# Mast4 – Microtubule-associated serine/threonine-protein kinase 4, Mus musculus

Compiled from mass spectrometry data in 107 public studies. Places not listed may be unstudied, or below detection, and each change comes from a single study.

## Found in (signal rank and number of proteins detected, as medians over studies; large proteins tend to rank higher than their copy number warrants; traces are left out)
• preMegE bone marrow progenitors [no. 850 of 4200 (1 study)]
• preCFU-E bone marrow progenitors [no. 1000 of 4400 (1 study)]
• ileum [no. 540 of 1100 (1 study)]
• cortical GFP-negative cells [no. 1100 of 3900 (2 studies, 270 to 2000)]
• frontal cortex [no. 1200 of 4200 (1 study)]
• nucleus pulposus [no. 1400 of 4300 (1 study)]
• splenic red pulp macrophages [no. 2100 of 6400 (1 study)]
• glomeruli [no. 2700 of 9700 (1 study)]
• quadriceps muscle [no. 2000 of 4200 (2 studies, 1800 to 2200)]
• tenocytes [no. 2500 of 6200 (1 study)]
• forebrain [no. 2800 of 7600 (1 study)]
• striatum [no. 3100 of 7800 (3 studies, 3000 to 5200)]
• lung fibroblasts [no. 2900 of 7100 (1 study)]
• MIN6 cells [no. 3300 of 8300 (1 study)]
• heart [no. 2800 of 5900 (5 studies, 2200 to 3700)]
• bEnd.3 cells [no. 2700 of 5600 (1 study)]
• brain [no. 3300 of 7500 (6 studies, 3000 to 5100)]
• pancreatic islets [no. 3700 of 8400 (3 studies, 3600 to 3800)]
• cultured hippocampal neurons [no. 2700 of 4400 (1 study)]
• embryonic fibroblasts [no. 3400 of 6900 (12 studies, middle half 3100 to 4300)]
• hippocampus [no. 3300 of 6300 (6 studies, 540 to 4000)]
• midbrain [no. 3100 of 5100 (1 study)]
• lung [no. 3600 of 6800 (4 studies, 1800 to 4900)]
• thalamus [no. 4300 of 8800 (1 study)]
• kidney [no. 4100 of 7900 (2 studies, 3500 to 4700)]
• brain endothelial cells [no. 3400 of 5200 (2 studies, 1800 to 5000)]
• glomerulus [no. 4200 of 7400 (2 studies, 4000 to 4400)]
• B cells [no. 4100 of 6800 (2 studies, 4000 to 4100)]
• NIH-3T3 cells [no. 4000 of 6200 (2 studies, 3400 to 4600)]
• spleen B cells [no. 3900 of 5900 (2 studies, 3400 to 4500)]
• MH22a cells [no. 4100 of 6300 (1 study)]
• cerebral cortex [no. 4400 of 7100 (4 studies, 1000 to 4600)]
• intestinal epithelial cells [no. 4500 of 7300 (1 study)]
• cerebellum [no. 4100 of 6000 (1 study)]
• skeletal muscle [no. 4100 of 6100 (2 studies, 2400 to 5900)]
• stomach [no. 4700 of 7400 (2 studies, 4300 to 5100)]
• CD8+ T cells [no. 4500 of 6600 (2 studies, 4300 to 4600)]
• liver [no. 4800 of 7500 (4 studies, 3000 to 5400)]
• blood progenitor cells [no. 5100 of 8300 (1 study)]
• kidney glomerulus [no. 5300 of 8800 (1 study)]
• large intestine [no. 4900 of 7300 (1 study)]
• colon epithelial cells [no. 4700 of 6800 (1 study)]
• cortical neurons [no. 4800 of 6900 (3 studies, 3300 to 5300)]
• thymus [no. 5300 of 8000 (1 study)]
• fibroblasts [no. 5300 of 7900 (1 study)]
• visceral adipose tissue [no. 6000 of 8700 (1 study)]
• subcutaneous adipose tissue [no. 6000 of 8700 (1 study)]

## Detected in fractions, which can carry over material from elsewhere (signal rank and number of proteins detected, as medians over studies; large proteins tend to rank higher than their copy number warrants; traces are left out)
• J774 macrophages, light membranes [no. 370 of 3100 (1 study)]
• hippocampus, synaptic membranes [no. 530 of 2900 (1 study)]
• prefrontal cortex, synaptic membranes [no. 580 of 3100 (1 study)]
• cerebellum, synaptic membranes [no. 700 of 3000 (1 study)]
• striatum, synaptic membranes [no. 730 of 3000 (1 study)]
• hippocampus, synaptosomes [no. 990 of 5000 (1 study)]
• dermal microvascular endothelial cells, extracellular vesicles [no. 870 of 3300 (1 study)]

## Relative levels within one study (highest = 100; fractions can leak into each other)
• brain 100, kidney 72, liver 53
• skeletal muscle 100, stomach 54, brain 43, large intestine 39, down to liver 17

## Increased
• Ctu1 knockout vs control, both with 50 nM rapamycin — mouse EPP2 pancreatic cancer cells with doxycycline-induced Cas9 — 1.5x (n=5)
• wild-type Citrobacter rodentium infection vs uninfected — intestinal epithelial cells isolated from the colon of mice — 1.5x (n=2)
• hepatocyte Tsc1 knockout with RagA GTP vs wild type — livers of adult female mice after 24 h fasting — 1.5x (n=4)
• 450 mOsm/l medium vs 350 mOsm/l control, both at 37 °C — quiescent primary lung fibroblasts from mice, grown to confluence in culture — 1.3x (n=2)
• pathogenic Th2 (TSLP + anti-GITR) vs classical Th2 polarisation, in HDAC1 knockout cells — in vitro polarised CD4+ T cells from spleen and lymph nodes of mice — 2.2x (n=4)

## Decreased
• LPS + IL-4 stimulation vs naive — primary B cells from mouse lymph nodes, activated in culture — 4.4x (n=3)
• activated vs naive — primary B cells from mouse lymph nodes — quantified only in Naive (n=3)
• LPS and IL-4 (24 h) vs naive — CD19+ B cells sorted from lymph nodes of adult C57BL/6 mice — 8x (n=3)
• anti-CD40 (40 h) vs naive — B cells purified from lymph nodes of adult C57BL/6 mice — 2.5x (n=3)
• anti-CD40 + IL-4 (40 h) vs naive — B cells purified from lymph nodes of adult C57BL/6 mice — 9.6x (n=3)
• anti-IgM (40 h) vs naive — B cells purified from lymph nodes of adult C57BL/6 mice — 6.7x (n=3)
• anti-IgM + anti-CD40 (40 h) vs naive — B cells purified from lymph nodes of adult C57BL/6 mice — 8x (n=3); this study has 2 more such comparisons
• CD3/CD28 stimulation for 48 h vs not stimulated, Foxk1 knockout — CD8+ T cells from wild-type mice — quantified only in KO unstimulated (n=4)
• DSS colitis day 80 vs healthy — decellularized extracellular matrix of colon from mice — 1.7x (n=5)
• CYLD-deficient vs wild-type, day 4 of reprogramming — mouse embryonic fibroblasts and early iPSC colonies during reprogramming with Yamanaka factors — 1.9x (n=3)
• LB100 vs control shRNA without drug, both after 3 h telomere uncapping at 37 °C — TRF2ts Trf2-/-;p53-/- mouse embryonic fibroblasts — 1.5x (n=3)
• GLP-1RA vs vehicle — hypothalamus of male diet-induced obese C57BL/6J mice — 1.6x (n=5)
• 4F mini-oocytes (day 21) vs in vivo fully grown oocytes — oocyte-like cells (mini-oocytes) induced in culture from mouse embryonic stem cells vs fully grown oocytes collected from ovaries of mice — quantified only in In vivo oocytes (n=3)
• 8F mini-oocytes (day 21) vs in vivo fully grown oocytes — oocyte-like cells (mini-oocytes) induced in culture from mouse embryonic stem cells vs fully grown oocytes collected from ovaries of mice — quantified only in In vivo oocytes (n=3)
• CAG-TFAM overexpression vs control — skeletal muscle of C57BL/6N mice — 2.3x (n=4)
• high-fat diet vs control diet — visceral white adipose tissue of adult male C57BL/6 mice — 14x (n=6)

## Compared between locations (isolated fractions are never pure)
• GFP-positive interneurons vs GFP-negative cells, both from sham mice — Mus musculus — 1.7x lower (n=6)
• cTECs vs mTECs — Mus musculus — 1.4x higher (n=3)
• kidney vs brain — Mus musculus — 1.4x lower (n=2)
• liver vs brain — Mus musculus — 1.9x lower (n=2)

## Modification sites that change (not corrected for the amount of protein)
• S1368 phosphorylation (Q811L6): insulin stimulation vs no insulin, both untreated — 3T3-L1 adipocytes differentiated in culture from fibroblasts — 1.7x lower (n=4)
• S1368 phosphorylation (Q811L6): insulin (100 nM, 10 min) vs no insulin, in control cells — mouse 3T3-L1 adipocytes differentiated in culture — 2.3x lower (n=6)
• S1368 phosphorylation (Q811L6): insulin (100 nM, 10 min) vs no insulin, in dexamethasone-treated cells — mouse 3T3-L1 adipocytes differentiated in culture — 2x lower (n=4)
• S1368 phosphorylation (Q811L6): insulin (100 nM, 10 min) vs no insulin, in MPQ-treated cells — mouse 3T3-L1 adipocytes differentiated in culture — 2.6x lower (n=4)
• S1368 phosphorylation (Q811L6): insulin (100 nM, 10 min) vs no insulin, in antimycin A-treated cells — mouse 3T3-L1 adipocytes differentiated in culture — 1.6x lower (n=4)
• S1368 phosphorylation (Q811L6): 72 h of epiblast-like cell induction vs untreated — mouse embryonic stem cells (E14TG2a) differentiated towards epiblast-like cells — 9.7x lower (n=4)
• S1368 phosphorylation (Q811L6): day 3 vs day 1 after plating, Erk1 R84H — mouse NIH3T3 cell clones stably expressing human Erk1 — 6.2x lower (n=3)
• S1368 phosphorylation (Q811L6): BVD-523 vs no inhibitor, Erk1 R84S, day 3 — mouse NIH3T3 cell clones stably expressing human Erk1 — 5x lower (n=3)
• S1375 phosphorylation (Q811L6): JAK2 V617F vs wild-type JAK2, both untreated — mouse Ba/F3 pro-B cells expressing JAK2 — 1.5x higher (n=4)
• S1375 phosphorylation (Q811L6): 72 h of epiblast-like cell induction vs untreated — mouse embryonic stem cells (E14TG2a) differentiated towards epiblast-like cells — quantified only in 0 min (n=4)
• S1375 phosphorylation (Q811L6): norepinephrine (30 min) vs untreated — isolated pancreatic islets of mice — 1.4x higher (n=3)
• S1382 phosphorylation (Q811L6): ruxolitinib and EPO vs EPO alone, wild-type JAK2 — mouse Ba/F3 pro-B cells expressing JAK2 — 2.7x higher (n=4)
• S1395 phosphorylation (Q811L6): insulin stimulation vs no insulin, both untreated — 3T3-L1 adipocytes differentiated in culture from fibroblasts — 1.7x lower (n=4)
• S1417 phosphorylation (Q811L6): HBSS starvation (1 h) vs fed DMEM, in ULK1-re-expressing cells — ULK1/ULK2 double knockout mouse embryonic fibroblasts — 1.7x higher (n=5)
• S1417 phosphorylation (Q811L6): Fgfr2 lacking exon 18 overexpression vs GFP — mouse NMuMG mammary epithelial cells stably expressing the indicated construct — 2.5x higher (n=4)
• S1436 phosphorylation (Q811L6): 32 °C vs 37 °C, both in 350 mOsm/l medium — quiescent primary lung fibroblasts from mice, grown to confluence in culture — 2.7x lower (n=2)
• S1465 phosphorylation (Q811L6): dexamethasone vs untreated, both unstimulated — mouse 3T3-L1 adipocytes differentiated in culture — 1.8x higher (n=4)
• S1465 phosphorylation (Q811L6): compound 258 (30 min) vs vehicle (30 min) — muscle bundles of mice — 2.2x higher (n=5)
• S1465 phosphorylation (Q811L6): BVD-523 vs no inhibitor, Erk1 R84S, day 3 — mouse NIH3T3 cell clones stably expressing human Erk1 — 5.7x lower (n=3)
• S1521 phosphorylation (Q811L6): 450 mOsm/l medium vs 350 mOsm/l control, both at 37 °C — quiescent primary lung fibroblasts from mice, grown to confluence in culture — 1.4x higher (n=2)
• S1521 phosphorylation (Q811L6): 32 °C vs 37 °C, both in 350 mOsm/l medium — quiescent primary lung fibroblasts from mice, grown to confluence in culture — 1.7x lower (n=2)
• S1521 phosphorylation (Q811L6): Fgfr2 lacking exon 18 overexpression vs GFP — mouse NMuMG mammary epithelial cells stably expressing the indicated construct — 3.1x higher (n=4)
• S1521 phosphorylation (Q811L6): Fgfr2 lacking exon 18 vs full-length Fgfr2 — mouse NMuMG mammary epithelial cells stably expressing the indicated construct — 1.7x higher (n=4)
• S1776 phosphorylation (Q811L6): HBSS starvation (1 h) vs fed DMEM, in ULK1-re-expressing cells — ULK1/ULK2 double knockout mouse embryonic fibroblasts — 1.7x lower (n=5)
• S1776 phosphorylation (Q811L6): 32 °C vs 37 °C, both in 350 mOsm/l medium — quiescent primary lung fibroblasts from mice, grown to confluence in culture — 1.9x lower (n=2)
• S1776 phosphorylation (Q811L6): day 3 vs day 1 after plating, Erk1 R84H — mouse NIH3T3 cell clones stably expressing human Erk1 — 2.8x lower (n=3)
• S1776 phosphorylation (Q811L6): Fgfr2 lacking exon 18 overexpression vs GFP — mouse NMuMG mammary epithelial cells stably expressing the indicated construct — 5x higher (n=4)
• S1776 phosphorylation (Q811L6): Fgfr2 lacking exon 18 vs full-length Fgfr2 — mouse NMuMG mammary epithelial cells stably expressing the indicated construct — 3.8x higher (n=4)
• S1776 phosphorylation (Q811L6): Fgfr2 lacking exon 18 fused to Bicc1 vs full-length Fgfr2 fused to Bicc1 — mouse NMuMG mammary epithelial cells stably expressing the indicated construct — 1.8x higher (n=3)
• S1776 phosphorylation (Q811L6): norepinephrine (30 min) vs untreated — isolated pancreatic islets of mice — 1.4x lower (n=3)
• S1781 phosphorylation (Q811L6): 32 °C vs 37 °C, both in 350 mOsm/l medium — quiescent primary lung fibroblasts from mice, grown to confluence in culture — 1.6x lower (n=2)
• S1819 phosphorylation (Q811L6): 32 °C vs 37 °C, both in 350 mOsm/l medium — quiescent primary lung fibroblasts from mice, grown to confluence in culture — 2x lower (n=2)
• S1819 phosphorylation (Q811L6): Fgfr2 lacking exon 18 overexpression vs GFP — mouse NMuMG mammary epithelial cells stably expressing the indicated construct — quantified only in Fgfr2-dE18 (n=4)
• S1819 phosphorylation (Q811L6): Fgfr2 lacking exon 18 vs full-length Fgfr2 — mouse NMuMG mammary epithelial cells stably expressing the indicated construct — quantified only in Fgfr2-dE18 (n=4)
• S2041 phosphorylation (Q811L6): pilocarpine-induced status epilepticus vs mock treatment, both 4 h after, diazepam given to both — hippocampus of adult male C57BL/6N mice — 1.8x lower (n=4)
• S2053 phosphorylation (Q811L6): pilocarpine-induced status epilepticus vs mock treatment, both 4 h after, diazepam given to both — hippocampus of adult male C57BL/6N mice — 1.4x lower (n=4)
• S2053 phosphorylation (Q811L6): 32 °C vs 37 °C, both in 350 mOsm/l medium — quiescent primary lung fibroblasts from mice, grown to confluence in culture — 1.7x lower (n=2)
• S2206 phosphorylation (Q811L6): high KCl (56 mM, 5 min) vs low KCl (5.6 mM, 5 min) — cultured hippocampal neurons from mouse embryos (DIV21) — 2.2x lower (n=4)
• S2206 phosphorylation (Q811L6): 32 °C vs 37 °C, both in 350 mOsm/l medium — quiescent primary lung fibroblasts from mice, grown to confluence in culture — 1.6x lower (n=2)
• S2329 and/or S2331 phosphorylation (Q811L6): 72 h of epiblast-like cell induction vs untreated — mouse embryonic stem cells (E14TG2a) differentiated towards epiblast-like cells — 3.5x lower (n=4)
• S2353 phosphorylation (Q811L6): TrkC D240A;D242A knock-in vs wild type — cortex of 4-6 week-old mice — 1.5x higher (n=4)
• S2517 phosphorylation (Q811L6): insulin (100 nM, 10 min) vs no insulin, in control cells — mouse 3T3-L1 adipocytes differentiated in culture — 1.9x higher (n=6)
• S2517 phosphorylation (Q811L6): insulin (100 nM, 10 min) vs no insulin, in dexamethasone-treated cells — mouse 3T3-L1 adipocytes differentiated in culture — 1.5x higher (n=4)
• S2517 phosphorylation (Q811L6): insulin (100 nM, 10 min) vs no insulin, in MPQ-treated cells — mouse 3T3-L1 adipocytes differentiated in culture — 2.5x higher (n=4)
• S2517 phosphorylation (Q811L6): insulin (100 nM, 10 min) vs no insulin, in antimycin A-treated cells — mouse 3T3-L1 adipocytes differentiated in culture — 1.6x higher (n=4); this study has 3 more such comparisons
• S2517 phosphorylation (Q811L6): HBSS starvation (1 h) vs fed DMEM, in ULK1-re-expressing cells — ULK1/ULK2 double knockout mouse embryonic fibroblasts — 1.8x lower (n=5)
• S2517 phosphorylation (Q811L6): 32 °C vs 37 °C, both in 350 mOsm/l medium — quiescent primary lung fibroblasts from mice, grown to confluence in culture — 1.7x lower (n=2)
• S2517 phosphorylation (Q811L6): full-length Fgfr2 overexpression vs GFP — mouse NMuMG mammary epithelial cells stably expressing the indicated construct — 1.7x higher (n=4)
• S2517 phosphorylation (Q811L6): Fgfr2 lacking exon 18 overexpression vs GFP — mouse NMuMG mammary epithelial cells stably expressing the indicated construct — 5.2x higher (n=4)
• S2517 phosphorylation (Q811L6): Fgfr2 lacking exon 18 vs full-length Fgfr2 — mouse NMuMG mammary epithelial cells stably expressing the indicated construct — 2.9x higher (n=4)
• S2517 phosphorylation (Q811L6): Fgfr2 lacking exon 18 fused to Bicc1 vs full-length Fgfr2 fused to Bicc1 — mouse NMuMG mammary epithelial cells stably expressing the indicated construct — 1.9x higher (n=3)
• S2549 phosphorylation (Q811L6): HBSS starvation (1 h) vs fed DMEM, in ULK1-re-expressing cells — ULK1/ULK2 double knockout mouse embryonic fibroblasts — 2.1x lower (n=5)
• S255 phosphorylation (Q811L6): Ybx1 shRNA knockdown vs non-targeting shRNA — mouse Ba/F3 pro-B cells expressing JAK2 V617F — 3.4x higher (n=4)
• S255 phosphorylation (Q811L6): 30 min of epiblast-like cell induction vs untreated — mouse embryonic stem cells (E14TG2a) differentiated towards epiblast-like cells — quantified only in 30 min (n=4)
• S259 phosphorylation (Q811L6): 5 min of epiblast-like cell induction vs untreated — mouse embryonic stem cells (E14TG2a) differentiated towards epiblast-like cells — 6.7x higher (n=4)
• S259 phosphorylation (Q811L6): 30 min of epiblast-like cell induction vs untreated — mouse embryonic stem cells (E14TG2a) differentiated towards epiblast-like cells — 4.2x higher (n=4)
• S264 phosphorylation (Q811L6): Fgfr2 lacking exon 18 overexpression vs GFP — mouse NMuMG mammary epithelial cells stably expressing the indicated construct — 2.2x higher (n=4)
• S264 phosphorylation (Q811L6): Fgfr2 lacking exon 18 vs full-length Fgfr2 — mouse NMuMG mammary epithelial cells stably expressing the indicated construct — 2.1x higher (n=4)
• S264 phosphorylation (Q811L6): Fgfr2 lacking exon 18 fused to Bicc1 vs full-length Fgfr2 fused to Bicc1 — mouse NMuMG mammary epithelial cells stably expressing the indicated construct — 1.8x higher (n=3)
• S283 phosphorylation (Q811L6): Fgfr2 lacking exon 18 overexpression vs GFP — mouse NMuMG mammary epithelial cells stably expressing the indicated construct — 1.8x higher (n=4)
• S353 phosphorylation (Q811L6): 450 mOsm/l medium vs 350 mOsm/l control, both at 37 °C — quiescent primary lung fibroblasts from mice, grown to confluence in culture — 1.5x higher (n=2)
• S353 and/or S355 phosphorylation (Q811L6): Fgfr2 lacking exon 18 overexpression vs GFP — mouse NMuMG mammary epithelial cells stably expressing the indicated construct — 1.6x higher (n=4)
• S359 phosphorylation (Q811L6): 450 mOsm/l medium vs 350 mOsm/l control, both at 37 °C — quiescent primary lung fibroblasts from mice, grown to confluence in culture — 1.5x higher (n=2)
• S912 phosphorylation (Q811L6): 32 °C vs 37 °C, both in 350 mOsm/l medium — quiescent primary lung fibroblasts from mice, grown to confluence in culture — 3.1x lower (n=2)
• S912 phosphorylation (Q811L6): Fgfr2 lacking exon 18 overexpression vs GFP — mouse NMuMG mammary epithelial cells stably expressing the indicated construct — 4.4x higher (n=4)
• S912 phosphorylation (Q811L6): Fgfr2 lacking exon 18 vs full-length Fgfr2 — mouse NMuMG mammary epithelial cells stably expressing the indicated construct — 2.7x higher (n=4)
• S912 phosphorylation (Q811L6): Fgfr2 lacking exon 18 fused to Bicc1 vs full-length Fgfr2 fused to Bicc1 — mouse NMuMG mammary epithelial cells stably expressing the indicated construct — 1.6x higher (n=3)
• T1380 phosphorylation (Q811L6): 450 mOsm/l medium vs 350 mOsm/l control, both at 37 °C — quiescent primary lung fibroblasts from mice, grown to confluence in culture — 1.6x higher (n=2)
• T2551 phosphorylation (Q811L6): 450 mOsm/l medium vs 350 mOsm/l control, both at 37 °C — quiescent primary lung fibroblasts from mice, grown to confluence in culture — 1.3x higher (n=2)
• T2551 phosphorylation (Q811L6): 32 °C vs 37 °C, both in 350 mOsm/l medium — quiescent primary lung fibroblasts from mice, grown to confluence in culture — 1.8x lower (n=2)
• Y2458 phosphotyrosine (Q811L6): Fgfr2 lacking exon 18 vs full-length Fgfr2 — mouse NMuMG mammary epithelial cells stably expressing the indicated construct — 2x higher (n=3)